**Rattus norvegicus Ccdc51 – Mitochondrial potassium channel**

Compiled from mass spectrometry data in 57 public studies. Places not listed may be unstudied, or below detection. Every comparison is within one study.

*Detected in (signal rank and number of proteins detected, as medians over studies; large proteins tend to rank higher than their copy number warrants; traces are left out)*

• skeletal muscle — no. 150 of 1700 (1 study)
• left ventricle — no. 860 of 5400 (1 study)
• right ventricle — no. 950 of 5300 (1 study)
• spleen — no. 770 of 2600 (1 study)
• heart — no. 840 of 3200 (10 studies, middle half 660 to 1300)
• lateral septum — no. 980 of 3800 (1 study)
• heart left ventricle — no. 950 of 3300 (4 studies, 440 to 1400)
• kidney tubules — no. 1300 of 5900 (1 study)
• heart ventricle — no. 990 of 2100 (1 study)
• right atrium — no. 1700 of 5700 (1 study)
• left atrium — no. 1800 of 5600 (1 study)
• spinal cord — no. 1800 of 5500 (4 studies, 180 to 3200)
• glomerulus — no. 2000 of 6200 (1 study)
• liver — no. 1500 of 3600 (8 studies, middle half 1200 to 1700)
• atrial cardiomyocytes — no. 1700 of 4400 (1 study)
• kidney — no. 1800 of 4000 (6 studies, 860 to 2900)
• brain — no. 1700 of 3400 (4 studies, 1300 to 2800)
• cerebellar white matter — no. 2200 of 4900 (1 study)
• cerebellum molecular layer — no. 2300 of 5100 (1 study)
• cardiomyocytes — no. 2400 of 4700 (2 studies, 2000 to 2700)
• medial prefrontal cortex — no. 2400 of 4500 (1 study)
• hippocampus — no. 2700 of 5200 (6 studies, 2000 to 4000)
• lung — no. 3000 of 6400 (2 studies, 400 to 5600)
• Sertoli cells — no. 2600 of 4400 (1 study)
• nucleus accumbens — no. 3100 of 5900 (2 studies, 2000 to 4100)
• cerebral cortex — no. 2500 of 3900 (1 study)
• primitive heart tube — no. 3500 of 7100 (1 study)
• spermatocytes — no. 2900 of 4300 (1 study)
• neurointermediate lobe of pituitary — no. 3800 of 7400 (2 studies, 3400 to 4100)
• cultured neuronal cells — no. 3700 of 6300 (1 study)
• NR8383 cells — no. 3600 of 6000 (1 study)
• frontal cortex — no. 3800 of 5800 (2 studies, 3200 to 4400)
• heart primordium — no. 4500 of 7200 (1 study)
• bone marrow mesenchymal stromal cells — no. 4900 of 7300 (1 study)
• INS-1E cells — no. 6000 of 10000 (1 study)

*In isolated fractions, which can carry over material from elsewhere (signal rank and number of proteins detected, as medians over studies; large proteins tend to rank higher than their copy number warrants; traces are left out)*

• right ventricle, mitochondria — no. 390 of 2500 (1 study)
• L6 myoblasts, membranes — no. 1500 of 6200 (1 study)

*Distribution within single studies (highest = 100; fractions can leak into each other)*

• left ventricle 100, right ventricle 87, right atrium 32, left atrium 26
• skeletal muscle 100, testis 64, heart 31, lung 25, down to brain 5

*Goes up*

• 7-day myotubes vs undifferentiated myoblasts, in membrane-enriched fraction of rat L6 myoblast cell line differentiated into myotubes: 1.3× (n=3)

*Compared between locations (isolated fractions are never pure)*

• membrane fraction vs total lysate, in Rattus norvegicus INS-1E cells: 1.5× higher (n=3)
• tubules vs glomeruli, after ex vivo perifusion, in Rattus norvegicus: 2.1× higher (n=3)
• left atrium vs left ventricle, in heart tissue of rats: 3.5× lower (n=3)
• right atrium vs right ventricle, in heart tissue of rats: 2.7× lower (n=3)
• skeletal muscle vs heart, in Rattus norvegicus: 3.9× higher (n=8, technical repeats)